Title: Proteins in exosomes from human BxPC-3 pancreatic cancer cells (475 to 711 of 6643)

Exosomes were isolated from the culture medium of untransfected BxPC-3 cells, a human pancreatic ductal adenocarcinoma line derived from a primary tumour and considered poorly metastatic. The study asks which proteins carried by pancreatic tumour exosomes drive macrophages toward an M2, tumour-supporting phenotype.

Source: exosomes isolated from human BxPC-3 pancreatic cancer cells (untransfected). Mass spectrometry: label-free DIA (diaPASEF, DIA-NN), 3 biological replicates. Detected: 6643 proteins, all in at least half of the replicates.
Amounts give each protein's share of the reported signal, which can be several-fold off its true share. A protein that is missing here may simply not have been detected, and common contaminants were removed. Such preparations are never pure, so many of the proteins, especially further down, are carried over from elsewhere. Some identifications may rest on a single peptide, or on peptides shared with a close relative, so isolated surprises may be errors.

Rank,Symbol,Name,Share (%),Found in,Known location
475,PSAP,Prosaposin,0.039,3/3,lysosome and secreted
476,SUPT16H,FACT complex subunit SPT16,0.039,3/3,nucleus and chromosome
477,SERPINA10,Protein Z-dependent protease inhibitor,0.039,3/3,secreted
478,EIF3I,Eukaryotic translation initiation factor 3 subunit I,0.039,3/3,cytoplasm
479,MCM5,DNA replication licensing factor MCM5,0.039,3/3,nucleus and chromosome
480,RPL37A,Large ribosomal subunit protein eL43,0.039,3/3,cytoplasm
481,PRDX3,"Thioredoxin-dependent peroxide reductase, mitochondrial",0.039,3/3,mitochondrion and cytoplasm
482,CES1,Liver carboxylesterase 1,0.039,3/3,endoplasmic reticulum and cytoplasm
483,CHMP3,Charged multivesicular body protein 3,0.039,3/3,cytoplasm and cytosol
484,SERPINF1,Pigment epithelium-derived factor,0.039,3/3,secreted and melanosome
485,MRTO4,mRNA turnover protein 4 homolog,0.039,3/3,nucleus and nucleolus
486,SYNCRIP,Heterogeneous nuclear ribonucleoprotein Q,0.039,3/3,cytoplasm and microsome
487,RAP2B,Ras-related protein Rap-2b,0.039,3/3,recycling endosome membrane
488,TGM2,Protein-glutamine gamma-glutamyltransferase 2,0.039,3/3,cytoplasm and cytosol
489,M6PR,Cation-dependent mannose-6-phosphate receptor,0.038,3/3,lysosome
490,HNRNPH2,Heterogeneous nuclear ribonucleoprotein H2,0.038,3/3,nucleus and nucleoplasm
491,TRANK1,TPR and ankyrin repeat-containing protein 1,0.038,3/3,
492,S100A6,Protein S100-A6,0.038,3/3,nucleus and cytoplasm
493,TUBB1,Tubulin beta-1 chain,0.038,3/3,cytoplasm and cytoskeleton
494,CD37,Leukocyte antigen CD37,0.038,3/3,cell membrane
495,ANXA7,Annexin A7,0.038,3/3,
496,EIF3D,Eukaryotic translation initiation factor 3 subunit D,0.038,3/3,cytoplasm
497,H2AZ1,Histone H2A.Z,0.038,3/3,nucleus and chromosome
498,ECPAS,Proteasome adapter and scaffold protein ECM29,0.038,3/3,endoplasmic reticulum and endosome
499,PPP1CC,Serine/threonine-protein phosphatase PP1-gamma catalytic subunit,0.038,3/3,cytoplasm and nucleus
500,RPL31,Large ribosomal subunit protein eL31,0.038,3/3,cytoplasm
501,NME2,Nucleoside diphosphate kinase B,0.038,3/3,cytoplasm and cell projection
502,C4BPA,C4b-binding protein alpha chain,0.038,3/3,secreted
503,TPT1,Translationally-controlled tumor protein,0.037,3/3,cytoplasm
504,COPA,Coatomer subunit alpha,0.037,3/3,cytoplasm and Golgi
505,APEX1,DNA repair nuclease/redox regulator APEX1,0.037,3/3,nucleus and nucleolus
506,SRGN,Serglycin,0.037,3/3,cytoplasmic granule and cytolytic granule
507,CAT,Catalase,0.037,3/3,peroxisome
508,BUB3,Mitotic checkpoint protein BUB3,0.037,3/3,nucleus and chromosome
509,CHMP2A,Charged multivesicular body protein 2a,0.037,3/3,late endosome membrane and nucleus
510,EIF2S3,Eukaryotic translation initiation factor 2 subunit 3,0.037,3/3,cytoplasm and cytosol
511,HNRNPA1,Heterogeneous nuclear ribonucleoprotein A1,0.037,3/3,nucleus and cytoplasm
512,YBX1,Y-box-binding protein 1,0.037,3/3,cytoplasm and nucleus
513,SNU13,NHP2-like protein 1,0.037,3/3,nucleus and nucleolus
514,PRPF19,Pre-mRNA-processing factor 19,0.037,3/3,nucleus and nucleoplasm
515,ADAM10,Disintegrin and metalloproteinase domain-containing protein 10,0.037,3/3,cell membrane and Golgi
516,HMGN2,Non-histone chromosomal protein HMG-17,0.037,3/3,nucleus and cytoplasm
517,PPP2CB,Serine/threonine-protein phosphatase 2A catalytic subunit beta isoform,0.037,3/3,cytoplasm and nucleus
518,COPB2,Coatomer subunit beta',0.037,3/3,cytoplasm and cytosol
519,SNX2,Sorting nexin-2,0.037,3/3,early endosome membrane and cell projection
520,NCAM2,Neural cell adhesion molecule 2,0.037,3/3,cell membrane
521,U2AF2,Splicing factor U2AF 65 kDa subunit,0.037,3/3,nucleus
522,CPM,Carboxypeptidase M,0.036,3/3,cell membrane
523,LAMP2,Lysosome-associated membrane glycoprotein 2,0.036,3/3,lysosome and endosome membrane
524,GANAB,Neutral alpha-glucosidase AB,0.036,3/3,endoplasmic reticulum and Golgi
525,WARS1,"Tryptophan--tRNA ligase, cytoplasmic",0.036,3/3,cytoplasm
526,DHX15,ATP-dependent RNA helicase DHX15,0.036,3/3,nucleus and nucleolus
527,RAB8A,Ras-related protein Rab-8A,0.036,3/3,cell membrane and Golgi
528,LASP1,LIM and SH3 domain protein 1,0.036,3/3,cytoplasm and cell cortex
529,LUC7L2,Putative RNA-binding protein Luc7-like 2,0.036,3/3,nucleus and nucleoplasm
530,RAB13,Ras-related protein Rab-13,0.036,3/3,cell membrane and cytoplasmic vesicle membrane
531,PAFAH1B2,Platelet-activating factor acetylhydrolase IB subunit alpha2,0.036,3/3,cytoplasm
532,RPL29,Large ribosomal subunit protein eL29,0.036,3/3,cytoplasm
533,AKR7A2,Aflatoxin B1 aldehyde reductase member 2,0.035,3/3,mitochondrion and Golgi
534,ANP32E,Acidic leucine-rich nuclear phosphoprotein 32 family member E,0.035,3/3,cytoplasm and nucleus
535,COPB1,Coatomer subunit beta,0.035,3/3,cytoplasm and Golgi
536,ALDH9A1,4-trimethylaminobutyraldehyde dehydrogenase,0.035,3/3,cytoplasm and cytosol
537,RTCB,RNA-splicing ligase RtcB homolog,0.035,3/3,nucleus and cytoplasm
538,ASNS,Asparagine synthetase [glutamine-hydrolyzing],0.035,3/3,
539,RAB10,Ras-related protein Rab-10,0.035,3/3,cytoplasmic vesicle membrane and Golgi
540,MMP14,Matrix metalloproteinase-14,0.034,3/3,cell membrane and melanosome
541,GSTO1,Glutathione S-transferase omega-1,0.034,3/3,cytoplasm and cytosol
542,YWHAH,14-3-3 protein eta,0.034,3/3,
543,CPNE1,Copine-1,0.034,3/3,nucleus and cytoplasm
544,CSTB,Cystatin-B,0.034,3/3,cytoplasm and nucleus
545,PSMD3,26S proteasome non-ATPase regulatory subunit 3,0.034,3/3,
546,RPL18,Large ribosomal subunit protein eL18,0.034,3/3,cytoplasm and cytosol
547,FARSA,Phenylalanine--tRNA ligase alpha subunit,0.034,3/3,cytoplasm
548,SRSF5,Serine/arginine-rich splicing factor 5,0.034,3/3,nucleus
549,VPS29,Vacuolar protein sorting-associated protein 29,0.034,3/3,cytoplasm and membrane
550,HSPA4,Heat shock 70 kDa protein 4,0.034,3/3,cytoplasm
551,FLNA,Filamin-A,0.034,3/3,cytoplasm and cell cortex
552,CD47,Leukocyte surface antigen CD47,0.034,3/3,cell membrane
553,NMT1,Glycylpeptide N-tetradecanoyltransferase 1,0.034,3/3,cytoplasm and cytosol
554,LMAN2,Vesicular integral-membrane protein VIP36,0.033,3/3,endoplasmic reticulum and Golgi
555,LUM,Lumican,0.033,3/3,secreted and extracellular space
556,GNB4,Guanine nucleotide-binding protein subunit beta-4,0.033,3/3,
557,PPP2R1B,Serine/threonine-protein phosphatase 2A 65 kDa regulatory subunit A beta isoform,0.033,3/3,
558,RHOB,Rho-related GTP-binding protein RhoB,0.033,3/3,late endosome membrane and cell membrane
559,ACIN1,Apoptotic chromatin condensation inducer in the nucleus,0.033,3/3,nucleus and nucleoplasm
560,AP1B1,AP-1 complex subunit beta-1,0.033,3/3,Golgi and cytoplasmic vesicle
561,PPIH,Peptidyl-prolyl cis-trans isomerase H,0.033,3/3,nucleus and cytoplasm
562,VPS37B,Vacuolar protein sorting-associated protein 37B,0.033,3/3,late endosome membrane
563,NSF,Vesicle-fusing ATPase,0.033,3/3,cytoplasm
564,PURA,Transcriptional activator protein Pur-alpha,0.033,3/3,nucleus
565,ITGAL,Integrin alpha-L,0.033,3/3,cell membrane
566,RAB31,Ras-related protein Rab-31,0.033,3/3,Golgi and early endosome
567,HADHB,"Trifunctional enzyme subunit beta, mitochondrial",0.033,3/3,mitochondrion and endoplasmic reticulum
568,CD38,ADP-ribosyl cyclase/cyclic ADP-ribose hydrolase 1,0.033,3/3,cell surface and membrane
569,RARS1,"Arginine--tRNA ligase, cytoplasmic",0.033,3/3,cytoplasm and cytosol
570,NRP1,Neuropilin-1,0.033,3/3,secreted and mitochondrion
571,MYO1G,Unconventional myosin-Ig,0.033,3/3,cell membrane and cell projection
572,HSP90AB2P,Putative heat shock protein HSP 90-beta 2,0.032,2/3,cytoplasm
573,VPS35,Vacuolar protein sorting-associated protein 35,0.032,3/3,cytoplasm and membrane
574,NACA,"Nascent polypeptide-associated complex subunit alpha, muscle-specific form",0.032,3/3,cytoplasm and nucleus
575,ATP6V0D1,V-type proton ATPase subunit d 1,0.032,3/3,membrane and lysosome
576,RNPS1,RNA-binding protein with serine-rich domain 1,0.032,3/3,nucleus and cytoplasm
577,SNRPGP15,Putative small nuclear ribonucleoprotein G-like protein 15,0.032,3/3,nucleus
578,AKR1B1,Aldo-keto reductase family 1 member B1,0.032,3/3,cytoplasm
579,FCGBP,IgGFc-binding protein,0.032,3/3,secreted
580,TPM3,Tropomyosin 3,0.032,3/3,
581,PDIA6,Protein disulfide-isomerase A6,0.032,3/3,endoplasmic reticulum and cell membrane
582,TOP2A,DNA topoisomerase 2-alpha,0.032,3/3,cytoplasm and nucleus
583,ETNPPL,Ethanolamine-phosphate phospho-lyase,0.032,3/3,mitochondrion
584,EIF5A,Eukaryotic translation initiation factor 5A-1,0.032,3/3,cytoplasm and nucleus
585,RBM39,RNA-binding protein 39,0.032,3/3,nucleus
586,TIMP1,Metalloproteinase inhibitor 1,0.031,3/3,secreted
587,PFKP,"ATP-dependent 6-phosphofructokinase, platelet type",0.031,3/3,cytoplasm
588,ITM2B,Integral membrane protein 2B,0.031,3/3,Golgi and cell membrane
589,SNRPD1,Small nuclear ribonucleoprotein Sm D1,0.031,3/3,cytoplasm and cytosol
590,VPS13C,Intermembrane lipid transfer protein VPS13C,0.031,3/3,mitochondrion and lipid droplet
591,ACSL4,Long-chain-fatty-acid--CoA ligase 4,0.031,3/3,mitochondrion and peroxisome
592,SEPTIN2,Septin-2,0.031,3/3,cytoplasm and cytoskeleton
593,BASP1,Brain acid soluble protein 1,0.031,3/3,cell membrane and cell projection
594,CS,"Citrate synthase, mitochondrial",0.031,3/3,mitochondrion
595,NCBP2AS2,Protein NCBP2AS2,0.031,3/3,
596,HNRNPAB,Heterogeneous nuclear ribonucleoprotein A/B,0.031,3/3,
597,GNAQ,Guanine nucleotide-binding protein G(q) subunit alpha,0.031,3/3,cell membrane and Golgi
598,HEXB,Beta-hexosaminidase subunit beta,0.031,3/3,lysosome and cytoplasmic vesicle
599,PIGR,Polymeric immunoglobulin receptor,0.031,3/3,cell membrane and secreted
600,TUFM,"Elongation factor Tu, mitochondrial",0.031,3/3,mitochondrion
601,EIF5B,Eukaryotic translation initiation factor 5B,0.031,3/3,cytoplasm
602,HNRNPUL1,Heterogeneous nuclear ribonucleoprotein U-like protein 1,0.031,3/3,nucleus
603,PSAT1,Phosphoserine aminotransferase,0.03,3/3,
604,PSMD11,26S proteasome non-ATPase regulatory subunit 11,0.03,3/3,nucleus and cytoplasm
605,TSG101,Tumor susceptibility gene 101 protein,0.03,3/3,cytoplasm and early endosome membrane
606,SACM1L,Phosphatidylinositol-3-phosphatase SAC1,0.03,3/3,endoplasmic reticulum and Golgi
607,PAICS,Bifunctional phosphoribosylaminoimidazole carboxylase/phosphoribosylaminoimidazole succinocarboxamide synthetase,0.03,3/3,
608,FMNL1,Formin-like protein 1,0.03,3/3,cytoplasm and cell membrane
609,THRAP3,Thyroid hormone receptor-associated protein 3,0.03,3/3,nucleus and nucleoplasm
610,SQSTM1,Sequestosome-1,0.03,3/3,cytoplasmic vesicle and autophagosome
611,PNP,Purine nucleoside phosphorylase,0.03,3/3,cytoplasm
612,CSK,Tyrosine-protein kinase CSK,0.03,3/3,cytoplasm and cell membrane
613,MYL9,Myosin regulatory light polypeptide 9,0.03,3/3,cytoplasm and cytoskeleton
614,GLIPR2,Golgi-associated plant pathogenesis-related protein 1,0.03,3/3,Golgi
615,XPNPEP1,Xaa-Pro aminopeptidase 1,0.03,3/3,cytoplasm and cytosol
616,ERP29,Endoplasmic reticulum resident protein 29,0.03,3/3,endoplasmic reticulum and melanosome
617,COMT,Catechol O-methyltransferase,0.03,3/3,cytoplasm and cell membrane
618,PSMB6,Proteasome subunit beta type-6,0.03,3/3,cytoplasm and nucleus
619,UBE2M,NEDD8-conjugating enzyme Ubc12,0.03,3/3,
620,CHMP5,Charged multivesicular body protein 5,0.03,3/3,cytoplasm and cytosol
621,HDAC1,Histone deacetylase 1,0.03,3/3,nucleus
622,CHMP1A,Charged multivesicular body protein 1a,0.03,3/3,cytoplasm and endosome membrane
623,IDH2,"Isocitrate dehydrogenase [NADP], mitochondrial",0.029,3/3,mitochondrion
624,SYK,Tyrosine-protein kinase SYK,0.029,3/3,cell membrane and cytoplasm
625,PTBP1,Polypyrimidine tract-binding protein 1,0.029,3/3,nucleus
626,ABCE1,ATP-binding cassette sub-family E member 1,0.029,3/3,cytoplasm and mitochondrion
627,F13A1,Coagulation factor XIII A chain,0.029,3/3,cytoplasm and secreted
628,BST1,ADP-ribosyl cyclase/cyclic ADP-ribose hydrolase 2,0.029,3/3,cell membrane
629,AIMP2,Aminoacyl tRNA synthase complex-interacting multifunctional protein 2,0.029,3/3,cytoplasm and cytosol
630,RPL12,Large ribosomal subunit protein uL11,0.029,3/3,cytoplasm
631,VPS4A,Vacuolar protein sorting-associated protein 4A,0.029,3/3,late endosome membrane and midbody
632,RALA,Ras-related protein Ral-A,0.029,3/3,cell membrane and cleavage furrow
633,C16orf54,Transmembrane protein C16orf54,0.029,3/3,membrane
634,VCL,Vinculin,0.029,3/3,cell membrane and cell junction
635,EIF2S2,Eukaryotic translation initiation factor 2 subunit 2,0.029,3/3,cytoplasm and cytosol
636,EIF2S1,Eukaryotic translation initiation factor 2 subunit 1,0.029,3/3,cytoplasm and stress granule
637,SPN,Leukosialin,0.029,3/3,membrane and cell projection
638,SLC12A7,Solute carrier family 12 member 7,0.029,3/3,cell membrane
639,PSMD13,26S proteasome non-ATPase regulatory subunit 13,0.029,3/3,
640,TALDO1,Transaldolase,0.029,3/3,nucleus and cytoplasm
641,DDX46,Probable ATP-dependent RNA helicase DDX46,0.029,3/3,nucleus and cajal body
642,LMNB1,Lamin-B1,0.029,3/3,nucleus
643,FSCN1,Fascin,0.029,3/3,cytoplasm and cytosol
644,GNA13,Guanine nucleotide-binding protein subunit alpha-13,0.028,3/3,cell membrane and melanosome
645,NANS,N-acetylneuraminate-9-phosphate synthase,0.028,3/3,
646,SART3,"Spliceosome associated factor 3, U4/U6 recycling protein",0.028,3/3,nucleus and nucleoplasm
647,HNRNPR,Heterogeneous nuclear ribonucleoprotein R,0.028,3/3,nucleus and microsome
648,CFD,Complement factor D,0.028,3/3,secreted
649,RBBP4,Histone-binding protein RBBP4,0.028,3/3,nucleus and chromosome
650,CLEC11A,C-type lectin domain family 11 member A,0.028,3/3,cytoplasm and secreted
651,OLA1,Obg-like ATPase 1,0.028,3/3,cytoplasm and nucleus
652,ATP2B4,Plasma membrane calcium-transporting ATPase 4,0.028,3/3,cell membrane and cell projection
653,NOP58,Nucleolar protein 58,0.028,3/3,nucleus and nucleolus
654,RPN1,Dolichyl-diphosphooligosaccharide--protein glycosyltransferase subunit 1,0.028,3/3,endoplasmic reticulum and melanosome
655,RANBP1,Ran-specific GTPase-activating protein,0.028,3/3,
656,SNX6,Sorting nexin-6,0.028,3/3,early endosome and early endosome membrane
657,DDX21,Nucleolar RNA helicase 2,0.028,3/3,nucleus and nucleolus
658,PRKAR1A,cAMP-dependent protein kinase type I-alpha regulatory subunit,0.028,3/3,cell membrane
659,TARS1,"Threonine--tRNA ligase 1, cytoplasmic",0.028,3/3,cytoplasm
660,SH3KBP1,SH3 domain-containing kinase-binding protein 1,0.028,3/3,cytoplasm and cytoskeleton
661,NOP56,Nucleolar protein 56,0.028,3/3,nucleus and nucleolus
662,DECR1,"2,4-dienoyl-CoA reductase [(3E)-enoyl-CoA-producing], mitochondrial",0.028,3/3,mitochondrion
663,YARS1,"Tyrosine--tRNA ligase, cytoplasmic",0.028,3/3,cytoplasm and nucleus
664,PRTN3,Myeloblastin,0.027,3/3,cytoplasmic granule and secreted
665,BPGM,Bisphosphoglycerate mutase,0.027,3/3,
666,PRDX2,Peroxiredoxin-2,0.027,3/3,cytoplasm
667,BCAP31,B-cell receptor-associated protein 31,0.027,3/3,endoplasmic reticulum
668,CKM,Creatine kinase M-type,0.027,3/3,cytoplasm
669,TFG,Protein TFG,0.027,3/3,endoplasmic reticulum
670,NPTN,Neuroplastin,0.027,3/3,cell membrane and postsynaptic density
671,EIF3H,Eukaryotic translation initiation factor 3 subunit H,0.027,3/3,cytoplasm
672,PSMA6,Proteasome subunit alpha type-6,0.027,3/3,cytoplasm and nucleus
673,PRPS2,Ribose-phosphate pyrophosphokinase 2,0.027,3/3,
674,ATP5PO,"ATP synthase peripheral stalk subunit OSCP, mitochondrial",0.027,3/3,mitochondrion
675,EIF3E,Eukaryotic translation initiation factor 3 subunit E,0.027,3/3,cytoplasm and nucleus
676,ACTN1,Alpha-actinin-1,0.027,3/3,cytoplasm and cytoskeleton
677,GMPPB,Mannose-1-phosphate guanylyltransferase catalytic subunit beta,0.027,3/3,cytoplasm
678,MUC5B,Mucin-5B,0.027,3/3,secreted
679,PSMA3,Proteasome subunit alpha type-3,0.027,3/3,cytoplasm and nucleus
680,ANO6,Anoctamin-6,0.027,3/3,cell membrane
681,PSMD12,26S proteasome non-ATPase regulatory subunit 12,0.027,3/3,
682,MAPK15,Mitogen-activated protein kinase 15,0.027,2/3,cytoplasm and cytoskeleton
683,CD2AP,CD2-associated protein,0.027,3/3,cytoplasm and cytoskeleton
684,VDAC3,Non-selective voltage-gated ion channel VDAC3,0.026,3/3,mitochondrion and membrane
685,UAP1L1,UDP-N-acetylhexosamine pyrophosphorylase-like protein 1,0.026,3/3,
686,GSTM3,Glutathione S-transferase Mu 3,0.026,3/3,cytoplasm
687,HADHA,"Trifunctional enzyme subunit alpha, mitochondrial",0.026,3/3,mitochondrion
688,IGF2,Insulin-like growth factor 2,0.026,3/3,secreted
689,HGFAC,Hepatocyte growth factor activator serine protease,0.026,3/3,secreted
690,U2SURP,U2 snRNP-associated SURP motif-containing protein,0.026,3/3,nucleus
691,HSP90AB4P,Putative heat shock protein HSP 90-beta 4,0.026,3/3,cytoplasm
692,AP2B1,AP-2 complex subunit beta,0.026,3/3,cell membrane and membrane
693,GMFG,Glia maturation factor gamma,0.026,3/3,
694,BRD3,Bromodomain-containing protein 3,0.026,3/3,nucleus and chromosome
695,VRK1,Serine/threonine-protein kinase VRK1,0.026,3/3,nucleus and cytoplasm
696,EPB41L2,Band 4.1-like protein 2,0.026,3/3,cytoplasm and cytoskeleton
697,KIF5B,Kinesin-1 heavy chain,0.026,3/3,cytoplasm and cytoskeleton
698,SEC13,Protein SEC13 homolog,0.026,3/3,cytoplasmic vesicle and copii-coated vesicle membrane
699,NCAM1,Neural cell adhesion molecule 1,0.026,3/3,cell membrane and secreted
700,DNAJB4,DnaJ homolog subfamily B member 4,0.026,3/3,cytoplasm and cell membrane
701,STRN,Striatin,0.026,3/3,cytoplasm and membrane
702,PSMD2,26S proteasome non-ATPase regulatory subunit 2,0.026,3/3,
703,QDPR,Dihydropteridine reductase,0.026,3/3,
704,PGM1,Phosphoglucomutase-1,0.026,3/3,cytoplasm
705,CPNE3,Copine-3,0.026,3/3,nucleus and cytoplasm
706,HSD17B4,Peroxisomal multifunctional enzyme type 2,0.026,3/3,peroxisome
707,MCEMP1,Mast cell-expressed membrane protein 1,0.026,3/3,membrane
708,HADH,"Hydroxyacyl-coenzyme A dehydrogenase, mitochondrial",0.026,3/3,mitochondrion
709,ILK,Scaffold protein ILK,0.025,3/3,cell junction and focal adhesion
710,TSPAN14,Tetraspanin-14,0.025,3/3,cell membrane
711,INPP5D,"Phosphatidylinositol 3,4,5-trisphosphate 5-phosphatase 1",0.025,3/3,cytoplasm and cell membrane